Title: Rattus norvegicus Fmod, Fibromodulin

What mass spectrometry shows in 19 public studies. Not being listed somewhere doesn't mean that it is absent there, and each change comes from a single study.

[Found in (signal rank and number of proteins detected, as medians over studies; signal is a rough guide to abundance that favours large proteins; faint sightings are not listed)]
* tendon | no. 5 of 220 (1 study)
* tibialis anterior muscle | no. 87 of 640 (1 study)
* muscle | no. 150 of 1400 (1 study)
* periodontal ligament | no. 140 of 600 (1 study)
* cochlea | no. 360 of 2000 (1 study)
* gastrocnemius muscle | no. 170 of 400 (1 study)
* plantaris muscle | no. 300 of 1100 (1 study)
* lung | no. 1100 of 5100 (3 studies, 760 to 2000)
* spinal cord | no. 1500 of 6200 (3 studies, 1300 to 4900)
* spleen | no. 1100 of 2600 (1 study)
* testis | no. 1300 of 2900 (3 studies, 160 to 1600)
* ovary | no. 1300 of 2400 (1 study)
* trigeminal ganglion | no. 2000 of 4800 (1 study)
* bone marrow mesenchymal stromal cells | no. 2900 of 7300 (1 study)
* kidney | no. 2800 of 5400 (2 studies, 1600 to 4000)
* frontal cortex | no. 2800 of 4800 (1 study)
* heart left ventricle | no. 2300 of 3400 (1 study)

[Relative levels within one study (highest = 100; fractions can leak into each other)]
* testis 100, lung 19, liver 10, spleen 8, down to heart 4
* testis 100, lung 50, skeletal muscle 27, kidney 6

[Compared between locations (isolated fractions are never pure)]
* kidney vs lung [Rattus norvegicus]: 3.4-fold lower (n=8, technical repeats)
* liver vs brain [Rattus norvegicus]: 4.9-fold higher (n=8, technical repeats)
* lung vs kidney [Rattus norvegicus]: 7.6-fold higher (n=4)
* skeletal muscle vs liver, both fresh frozen [Rattus norvegicus]: quantified only in muscle frozen (n=4)
* testis vs kidney [Rattus norvegicus]: 17-fold higher (n=4)